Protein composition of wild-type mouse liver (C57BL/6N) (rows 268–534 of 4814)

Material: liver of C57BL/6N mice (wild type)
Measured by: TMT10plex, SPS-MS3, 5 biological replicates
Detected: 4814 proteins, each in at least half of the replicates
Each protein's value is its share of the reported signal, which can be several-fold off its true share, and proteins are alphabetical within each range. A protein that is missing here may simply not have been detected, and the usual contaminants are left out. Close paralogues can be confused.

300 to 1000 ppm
A1cf
Abat
Abhd14b
Acaca
Acbd5
Aco1
Acsl5
Actn1
Afdn
Agl
Aifm1
Aldh1a7
Aldh8a1
Anp32a
Aox3
Ap2b1
Apoa4
Apob
Arcn1
Arfgap2
Aspdh
Atox1
Atp1a1
Atp5f1d
Atp5me
Bcap31
Bckdha
Blvrb
Bphl
Bpnt1
Calu
Canx
Capzb
Cbr1
Cct3
Cct6a
Cct7
Cct8
Ces1
Ces1c
Chdh
Cisd1
Clpx
Cltc
Cobll1
Col6a1
Col6a3
Cops4
Coq8a
Cox5a
Cox6c
Cox7c
Cpt2
Crip2
Cryz
Cs
Cstb
Ctnnd1
Ctsd
Cttn
Cyb5r3
Cyp2a12
Cyp2c50
Cyp2c69
Cyp3a11
Dars1
Dbt
Ddx5
Decr1
Dhfr
Dhrs1
Dlat
Dlst
Dnaja1
Dnajc3
Dpyd
Dpysl2
Dstn
Dync1h1
Echdc3
Eef1b
Eef1d
Eef1g
Eif2s2
Eif3c
Eif4g1
Elob
Epb41
Ephx2
Eppk1
Fabp2
Fam136a
Fgb
Fmo5
Fn1
Ganab
Gbe1
Gc
Glrx3
Gnmt
Golgb1
Gpd1
Gpi
Gpt
Gsto1
Gstt3
H2ax
Hacl1
Hdgf
Hebp1
Hibch
Hint1
Hmgcl
Hnrnpa0
Hnrnpc
Hnrnpd
Hnrnpu
Hp
Hsd17b10
Hsdl2
Hspg2
Idh2
Itih4
Khk
Khsrp
Kif13b
Kif5b
Kng1
Kyat3
Lactb2
Lasp1
Lcp1
Letm1
Lima1
Lmnb2
Lpp
Lrpprc
Macf1
Macroh2a1
Manf
Mars1
Mccc1
Me1
Mia3
Mmut
Mug1
Mvp
Mycbp2
Myl6
Myo18a
Ndrg2
Ndufa5
Ndufs1
Ndufs6
Nit2
Nme2
Nucb1
Numa1
Oat
Pacsin2
Pbld1
Pccb
Pdcd6ip
Pdia6
Pebp1
Pfn1
Pgam2
Phb1
Phb2
Pls3
Pnp
Por
Ppid
Prdx2
Prdx4
Prkcsh
Prodh
Psma1
Psma6
Psma7
Psmc1
Psmc2
Psmc3
Psmc4
Psmc5
Psmd11
Psmd2
Psmd9
Psme2
Pura
Q91V76 Ester hydrolase C11orf54 homolog
Rai14
Ran
Ranbp2
Rdh7
Rpl10/Rpl10l
Rpl13
Rpl13a
Rpl14
Rpl15
Rpl18a
Rpl19
Rpl21
Rpl22
Rpl23
Rpl24
Rpl26
Rpl27
Rpl27a
Rpl30
Rpl32
Rpl35
Rpl36
Rpl8
Rpl9
Rps12
Rps14
Rps19
Rps2
Rps20
Rps25
Rps4x
Rpsa
Rtcb
Sdhb
Sds
Sec14l4
Sec31a
Septin7
Septin9
Sf3b2
Shmt1
Shmt2
Slc25a1
Slc25a13
Slc25a5
Slc27a2
Snrpd3
Snx2
Spta1
Sptb
Srp72
St13
Syncrip
Tars1
Tcp1
Tfam
Tgm2
Tjp1
Tjp2
Tpm3
Tpr
Ttc36
Tuba4a
Tubb4b
Txn
Ugdh
Ugt1a1
Uqcrq
Uso1
Utrn
Vars1
Vdac1
Vwa8
Xdh
Yars1
Ywhag